Proteins differing between fresh-frozen rat testis and liver (1 to 238 of 952)

Testis and liver were collected from the same adult rats, and one half of each organ was snap-frozen and analysed by data-independent acquisition mass spectrometry. The comparison contrasts testis with liver and so mirrors their very different cell composition.

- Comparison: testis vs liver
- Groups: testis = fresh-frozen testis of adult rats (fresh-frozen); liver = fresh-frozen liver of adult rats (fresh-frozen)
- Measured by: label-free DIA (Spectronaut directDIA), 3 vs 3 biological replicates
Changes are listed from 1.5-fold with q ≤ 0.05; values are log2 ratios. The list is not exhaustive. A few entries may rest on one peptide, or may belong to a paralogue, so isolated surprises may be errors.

Of 1956 proteins compared, 401 were higher and 551 lower in “testis” than in “liver”.

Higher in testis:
Asrgl1 (Isoaspartyl peptidase/L-asparaginase): +4.1, 3/3 agree; Cirbp (Cold-inducible RNA-binding protein): +4.0, 3/3 agree; Ldhb (L-lactate dehydrogenase B chain): +3.9, 3/3 agree; Gpx4 (Phospholipid hydroperoxide glutathione peroxidase): +3.8, 3/3 agree; Akr1b1 (Aldo-keto reductase family 1 member B1): +3.8, 3/3 agree; Lgals1 (Galectin-1): +3.6, 3/3 agree; Hspa1l (Heat shock 70 kDa protein 1-like): +3.4, 3/3 agree; Ipo5 (Importin 5): +3.4, 2/2 agree; Pkm (Pyruvate kinase PKM): +3.3, 3/3 agree; Slc25a4 (ADP/ATP translocase 1): +3.2, 2/2 agree; Isyna1 (Inositol-3-phosphate synthase 1): +3.1, 2/2 agree; H1-1 (Histone H1.1): +3.1, 3/3 agree; Ptpa (Serine/threonine-protein phosphatase 2A activator): +2.9, 2/2 agree; Cbr1 (Carbonyl reductase [NADPH] 1): +2.9, 3/3 agree; Lancl1 (Glutathione S-transferase LANCL1): +2.9, 2/2 agree; Arl3 (ADP-ribosylation factor-like protein 3): +2.9, 2/2 agree; Fyttd1 (UAP56-interacting factor): +2.8, 2/2 agree; Fxr1 (RNA-binding protein FXR1): +2.8, 2/2 agree; Pafah1b3 (Platelet-activating factor acetylhydrolase IB subunit alpha1): +2.8, 2/2 agree; Stmn1 (Stathmin): +2.8, 2/2 agree; Mpi (Mannose-6-phosphate isomerase): +2.7, 2/2 agree; Phgdh (D-3-phosphoglycerate dehydrogenase): +2.6, 3/3 agree; Thop1 (Thimet oligopeptidase): +2.6, 3/3 agree; Hmgb2 (High mobility group protein B2): +2.5, 2/2 agree; Epb41l2 (Erythrocyte membrane protein band 4.1-like 2): +2.5, 2/2 agree; Trim28 (Transcription intermediary factor 1-beta): +2.4, 3/3 agree; Fuca1 (Tissue alpha-L-fucosidase): +2.4, 2/2 agree; Aldoart2 (Fructose-bisphosphate aldolase): +2.4, 3/3 agree; Vim (Vimentin): +2.3, 3/3 agree.
Prxl2a (Peroxiredoxin-like 2A): +2.3, 2/2 agree; Rtca (RNA 3'-terminal phosphate cyclase): +2.3, 3/3 agree; Ilf2 (Interleukin enhancer-binding factor 2): +2.3, 2/2 agree; Tsn (Translin): +2.3, 3/3 agree; Tmsb10 (Thymosin beta-10): +2.3, 2/2 agree; Myh11 (Myosin-10): +2.3, 3/3 agree; Acot7 (Cytosolic acyl coenzyme A thioester hydrolase): +2.3, 3/3 agree; Aldoa (Fructose-bisphosphate aldolase A): +2.3, 3/3 agree; Ipo4 (Importin 4): +2.3, 2/2 agree; Nap1l1 (Nucleosome assembly protein 1-like 1): +2.3, 3/3 agree; Psat1 (Phosphoserine aminotransferase): +2.3, 3/3 agree; Hsp90aa1 (Heat shock protein HSP 90-alpha): +2.3, 3/3 agree; Des (Desmin): +2.2, 3/3 agree; Ywhaq (14-3-3 protein theta): +2.2, 3/3 agree; Nap1l4 (Nucleosome assembly protein 1-like 4): +2.2, 2/2 agree; Taf15 (TATA-box binding protein associated factor 15): +2.1, 2/2 agree; Atxn10 (Ataxin-10): +2.1, 3/3 agree; Rcn1 (Reticulocalbin-1): +2.1, 2/2 agree; Dynll1 (Dynein light chain 1, cytoplasmic): +2.1, 2/2 agree; Creld2 (Protein disulfide isomerase Creld2): +2.1, 2/2 agree; Col6a1 (Collagen alpha-1(VI) chain): +2.1, 3/3 agree; Abracl: +2.1, 2/2 agree; Mapk3 (Mitogen-activated protein kinase 3): +2.1, 2/2 agree; Dazap1 (DAZ-associated protein 1): +2.0, 2/2 agree; Xpnpep1 (X-prolyl aminopeptidase 1): +2.0, 3/3 agree; Sil1 (Nucleotide exchange factor SIL1): +2.0, 3/3 agree; Ruvbl1 (RuvB-like 1): +2.0, 3/3 agree; Acta2 (Actin, aortic smooth muscle): +2.0, 3/3 agree; Stom (Stomatin): +2.0, 2/2 agree.
Ywhaz (14-3-3 protein zeta/delta): +2.0, 3/3 agree; Fbln5 (Fibulin-5): +2.0, 3/3 agree; Nae1 (NEDD8-activating enzyme E1 regulatory subunit): +2.0, 2/2 agree; Col6a2 (Collagen alpha-2(VI) chain): +2.0, 3/3 agree; Mapre1 (Microtubule-associated protein RP/EB family member 1): +1.9, 3/3 agree; Lgals3 (Galectin-3): +1.9, 3/3 agree; Tpm2: +1.9, 3/3 agree; Ruvbl2 (RuvB-like helicase): +1.9, 3/3 agree; Tubb3 (Tubulin beta-3 chain): +1.9, 3/3 agree; Rnpep (Aminopeptidase B): +1.9, 3/3 agree; Ssna1 (SS nuclear autoantigen 1): +1.9, 3/3 agree; Banf1 (Barrier-to-autointegration factor): +1.8, 3/3 agree; Col6a3 (Collagen type VI alpha 3 chain): +1.8, 3/3 agree; Anxa2 (Annexin A2): +1.8, 3/3 agree; Dnpep (Aspartyl aminopeptidase): +1.8, 3/3 agree; Tuba1a (Tubulin alpha-1A chain): +1.8, 3/3 agree; Snrpd1: +1.8, 2/2 agree; Ran (GTP-binding nuclear protein Ran): +1.8, 3/3 agree; Usp7 (Ubiquitin carboxyl-terminal hydrolase 7): +1.8, 3/3 agree; Hnrnpa0 (Heterogeneous nuclear ribonucleoprotein A0): +1.8, 3/3 agree; Glrx3 (Glutaredoxin-3): +1.8, 3/3 agree.

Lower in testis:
Rgn (Regucalcin): -7.1, 3/3 agree; Bhmt (Betaine-homocysteine S-methyltransferase): -6.2, 3/3 agree; Akr1c9 (3-alpha-hydroxysteroid dehydrogenase): -5.3, 3/3 agree; Aldob (Fructose-bisphosphate aldolase): -5.0, 2/2 agree; Cps1 (Carbamoyl-phosphate synthase [ammonia], mitochondrial): -4.9, 2/2 agree; Cat (Catalase): -4.7, 3/3 agree; Comt (Catechol O-methyltransferase): -4.7, 3/3 agree; Glud1 (Glutamate dehydrogenase 1, mitochondrial): -4.6, 3/3 agree; Cyb5a (Cytochrome b5): -4.6, 3/3 agree; Gstz1 (Maleylacetoacetate isomerase): -4.5, 3/3 agree; Acsl1 (Long-chain-fatty-acid--CoA ligase 1): -4.4, 3/3 agree; Aldh4a1 (Delta-1-pyrroline-5-carboxylate dehydrogenase, mitochondrial): -4.3, 2/2 agree; Sult1a1 (Sulfotransferase 1A1): -4.3, 3/3 agree.
Fah (Fumarylacetoacetase): -4.2, 3/3 agree; Acsl6 (Long-chain-fatty-acid--CoA ligase 6): -4.1, 2/2 agree; Dcxr (L-xylulose reductase): -4.1, 2/2 agree; Pygl (Glycogen phosphorylase, liver form): -4.0, 2/2 agree; Rida (2-iminobutanoate/2-iminopropanoate deaminase): -4.0, 3/3 agree; Aldh1l2 (10-formyltetrahydrofolate dehydrogenase): -3.9, 2/2 agree; Bdh1 (D-beta-hydroxybutyrate dehydrogenase, mitochondrial): -3.9, 3/3 agree; Pecr (Peroxisomal trans-2-enoyl-CoA reductase): -3.9, 3/3 agree; Pah (Phenylalanine-4-hydroxylase): -3.8, 2/2 agree; Sec14l4 (SEC14-like lipid binding 4): -3.7, 3/3 agree; Aldh1l1 (Cytosolic 10-formyltetrahydrofolate dehydrogenase): -3.7, 3/3 agree; Adh1 (Alcohol dehydrogenase 1): -3.7, 3/3 agree; Etfb (Electron transfer flavoprotein subunit beta): -3.6, 3/3 agree.
Nit2 (Omega-amidase NIT2): -3.6, 3/3 agree; Khk (Ketohexokinase): -3.6, 3/3 agree; Stard10 (StAR-related lipid transfer domain containing 10): -3.5, 3/3 agree; Ugdh (UDP-glucose 6-dehydrogenase): -3.5, 2/2 agree; Suox (Sulfite oxidase, mitochondrial): -3.5, 2/2 agree; Nipsnap1 (Nipsnap homolog 1): -3.5, 3/3 agree; Ugt2b34 (UDP-glucuronosyltransferase): -3.5, 2/2 agree; Afmid (Kynurenine formamidase): -3.4, 2/2 agree; Nadk2 (NAD kinase 2, mitochondrial): -3.4, 2/2 agree; Gsta1 (Glutathione S-transferase alpha-1): -3.4, 3/3 agree; Nsdhl (Sterol-4-alpha-carboxylate 3-dehydrogenase, decarboxylating): -3.4, 3/3 agree; Gpx1 (Glutathione peroxidase 1): -3.3, 3/3 agree; Abhd14b (Putative protein-lysine deacylase ABHD14B): -3.3, 3/3 agree.
Ehhadh (Peroxisomal bifunctional enzyme): -3.3, 3/3 agree; Hdhd3: -3.3, 2/2 agree; Chdh (Choline dehydrogenase, mitochondrial): -3.3, 3/3 agree; Sardh (Sarcosine dehydrogenase, mitochondrial): -3.2, 3/3 agree; Phyh (Phytanoyl-CoA dioxygenase, peroxisomal): -3.2, 2/2 agree; Gstk1 (Glutathione S-transferase kappa 1): -3.2, 2/2 agree; Aldh6a1 (Methylmalonate-semialdehyde/malonate-semialdehyde dehydrogenase [acylating], mitochondrial): -3.2, 3/3 agree; Acadl (Long-chain specific acyl-CoA dehydrogenase, mitochondrial): -3.2, 3/3 agree; Aldh3a2 (Aldehyde dehydrogenase): -3.2, 3/3 agree; Hyi (Putative hydroxypyruvate isomerase): -3.1, 2/2 agree; Etfa (Electron transfer flavoprotein subunit alpha, mitochondrial): -3.1, 3/3 agree; Maob (Amine oxidase [flavin-containing] B): -3.1, 3/3 agree; Acaa1a (3-ketoacyl-CoA thiolase A, peroxisomal): -3.0, 3/3 agree.
Selenbp1 (Methanethiol oxidase): -3.0, 3/3 agree; Gcsh (Glycine cleavage system H protein, mitochondrial): -3.0, 2/2 agree; Gcdh (Glutaryl-CoA dehydrogenase, mitochondrial): -3.0, 3/3 agree; Got2 (Aspartate aminotransferase, mitochondrial): -3.0, 3/3 agree; Gbe1 (1,4-alpha-glucan branching enzyme): -3.0, 2/2 agree; Echs1 (Enoyl-CoA hydratase, mitochondrial): -3.0, 3/3 agree; Slc25a13 (Electrogenic aspartate/glutamate antiporter SLC25A13, mitochondrial): -2.9, 2/2 agree; Pc (Pyruvate carboxylase, mitochondrial): -2.9, 3/3 agree; Ugp2 (UTP--glucose-1-phosphate uridylyltransferase): -2.8, 3/3 agree; Acss3 (Acyl-CoA synthetase short-chain family member 3, mitochondrial): -2.8, 2/2 agree; Sord (Sorbitol dehydrogenase): -2.8, 3/3 agree; Idh1 (Isocitrate dehydrogenase [NADP] cytoplasmic): -2.8, 3/3 agree; Tst (Thiosulfate sulfurtransferase): -2.7, 3/3 agree.
Pgrmc1 (Membrane-associated progesterone receptor component 1): -2.7, 3/3 agree; Hoga1 (4-hydroxy-2-oxoglutarate aldolase, mitochondrial): -2.7, 3/3 agree; Acadm (Medium-chain specific acyl-CoA dehydrogenase, mitochondrial): -2.7, 3/3 agree; Ass1 (Argininosuccinate synthase): -2.7, 3/3 agree; Kyat3 (Kynurenine--oxoglutarate transaminase 3): -2.7, 3/3 agree; P4hb (Protein disulfide-isomerase): -2.6, 3/3 agree; Akr7a3 (Aldo-keto reductase family 7 member A3): -2.6, 3/3 agree; Eci3 (Enoyl-CoA delta isomerase 2): -2.6, 3/3 agree; Mpst (3-mercaptopyruvate sulfurtransferase): -2.6, 3/3 agree; Mgst1 (Microsomal glutathione S-transferase 1): -2.6, 3/3 agree; Pygm (Alpha-1,4 glucan phosphorylase): -2.6, 3/3 agree; Acads (Short-chain specific acyl-CoA dehydrogenase, mitochondrial): -2.6, 3/3 agree; Ephx1 (Epoxide hydrolase 1): -2.6, 3/3 agree.
Fahd1 (Oxaloacetate tautomerase FAHD1, mitochondrial): -2.6, 2/2 agree.

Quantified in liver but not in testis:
Otc (Ornithine transcarbamylase, mitochondrial): 3/3 replicates; Krt18 (Keratin, type I cytoskeletal 18): 3/3 replicates; Gsta2 (Glutathione S-transferase alpha-2): 3/3 replicates; Hpd (4-hydroxyphenylpyruvate dioxygenase): 3/3 replicates; Tmt1b (Thiol S-methyltransferase TMT1B): 3/3 replicates; Aldh8a1 (2-aminomuconic semialdehyde dehydrogenase): 3/3 replicates; Pklr (Pyruvate kinase PKLR): 3/3 replicates; Cyp2d1 (Cytochrome P450): 3/3 replicates; AC114845.1 (UDP-glucuronosyltransferase): 3/3 replicates; Mat1a (S-adenosylmethionine synthase): 3/3 replicates; Akr1d1 (Aldo-keto reductase family 1, member D1): 3/3 replicates; Sult1e1 (Sulfotransferase 1E1): 3/3 replicates; Amacr (Alpha-methylacyl-CoA racemase): 3/3 replicates; Hsd17b2 (Estradiol 17-beta-dehydrogenase 2): 3/3 replicates; Glyatl1 (Glycine N-acyltransferase-like protein): 3/3 replicates; Dmgdh (Dimethylglycine dehydrogenase, mitochondrial): 3/3 replicates; Fabp7 (Fatty acid-binding protein, brain): 3/3 replicates; Acox2 (Acyl-coenzyme A oxidase): 3/3 replicates.
Uox (Uricase): 3/3 replicates; Ugt2b15 (UDP-glucuronosyltransferase 2B15): 3/3 replicates; Rdh7 (Retinol dehydrogenase 7): 3/3 replicates; Dpys (Dihydropyrimidinase): 3/3 replicates; Hsd3b5 (NADPH-dependent 3-keto-steroid reductase Hsd3b5): 3/3 replicates; Cyp2d26 (Cytochrome P450 2D26): 3/3 replicates; Aadat (Kynurenine/alpha-aminoadipate aminotransferase, mitochondrial): 3/3 replicates; Ftcd (Formimidoyltransferase-cyclodeaminase): 3/3 replicates; Sult1b1 (Sulfotransferase 1B1): 3/3 replicates; Ak4 (Adenylate kinase 4, mitochondrial): 3/3 replicates; Echdc3 (Enoyl-CoA hydratase domain-containing protein 3, mitochondrial): 3/3 replicates; Sult2a1 (Sulfotransferase 2A1): 3/3 replicates; Bhmt2 (S-methylmethionine--homocysteine S-methyltransferase BHMT2): 3/3 replicates; Urah (5-hydroxyisourate hydrolase): 3/3 replicates; Cyp2c7: 3/3 replicates; Agxt2 (Alanine--glyoxylate aminotransferase 2, mitochondrial): 3/3 replicates; Amdhd1 (Probable imidazolonepropionase): 3/3 replicates; Amt (Aminomethyltransferase): 3/3 replicates.
Ces2a (Pyrethroid hydrolase Ces2a): 3/3 replicates; Upb1 (Beta-ureidopropionase): 3/3 replicates; LOC120093108 (Dehydrogenase/reductase SDR family member 7-like): 3/3 replicates; Cyp2e1 (Cytochrome P450 2E1): 3/3 replicates; Hsd17b13 (17-beta-hydroxysteroid dehydrogenase 13): 3/3 replicates; Hgd (Homogentisate 1,2-dioxygenase): 3/3 replicates; Uroc1 (Urocanate hydratase): 3/3 replicates; Pbld (Phenazine biosynthesis-like domain-containing protein): 3/3 replicates; Agmat (Guanidino acid hydrolase, mitochondrial): 3/3 replicates; Glyat (Glycine N-acyltransferase): 3/3 replicates; Akr1c12 (Aldo-keto reductase family 1, member C12): 3/3 replicates; Cyp3a18 (Cytochrome P450 3A18): 3/3 replicates; Cyp2d3 (Cytochrome P450 2D3): 3/3 replicates; Papss2: 3/3 replicates; Aspdh (Aspartate dehydrogenase domain-containing protein): 3/3 replicates; Hao1 (2-Hydroxyacid oxidase 1): 3/3 replicates; Ugt2b37 (UDP-glucuronosyltransferase): 3/3 replicates; Ddc (Aromatic-L-amino-acid decarboxylase): 3/3 replicates.
Cyp2c6 (unspecific monooxygenase): 3/3 replicates; Kynu (Kynureninase): 3/3 replicates; Slc38a3 (Sodium-coupled neutral amino acid transporter 3): 3/3 replicates; Ttc36 (Tetratricopeptide repeat protein 36): 3/3 replicates; Cyp2c23 (Cytochrome P450 2C23): 3/3 replicates; Asgr1 (Asialoglycoprotein receptor 1): 3/3 replicates; Slc2a2 (Solute carrier family 2, facilitated glucose transporter member 2): 3/3 replicates; P81828 (Urinary protein 2): 3/3 replicates; Ugt2b (UDP-glucuronosyltransferase 2B2): 3/3 replicates; Cyp4a3 (Cytochrome P450, family 4, subfamily a, polypeptide 3): 3/3 replicates; Slc27a2 (Long-chain fatty acid transport protein 2): 3/3 replicates; Hal (Histidine ammonia-lyase): 3/3 replicates; Qprt (Nicotinate-nucleotide pyrophosphorylase [carboxylating]): 3/3 replicates; Tymp (Thymidine phosphorylase): 3/3 replicates; Acnat2 (Acyl-coenzyme A amino acid N-acyltransferase 2): 3/3 replicates; Gls2 (Glutaminase liver isoform, mitochondrial): 3/3 replicates; Dhrs7l1 (Dehydrogenase/reductase (SDR family) member 7): 3/3 replicates; Gckr (Glucokinase regulatory protein): 3/3 replicates.
Cyp2c55 (Cytochrome P450 2C55): 3/3 replicates; Sult1c2a (Sulfotransferase 1C2A): 3/3 replicates; Adhfe1 (Hydroxyacid-oxoacid transhydrogenase, mitochondrial): 3/3 replicates; Hsd17b6 (17-beta-hydroxysteroid dehydrogenase type 6): 3/3 replicates; Gne (Bifunctional UDP-N-acetylglucosamine 2-epimerase/N-acetylmannosamine kinase): 3/3 replicates; Aass (Alpha-aminoadipic semialdehyde synthase, mitochondrial): 3/3 replicates; Cyp2c70 (Cytochrome P450 2C70): 3/3 replicates; Kmo (Kynurenine 3-monooxygenase): 3/3 replicates.

Proteins typical of germ cells and proliferating tissue, including Gpx4, cold-inducible RNA-binding protein, Hspa1l, stathmin and HMGB2, are higher in testis. Liver keeps regucalcin, betaine-homocysteine methyltransferase, urea-cycle enzymes and tyrosine-catabolism enzymes, several of which were not detected in testis.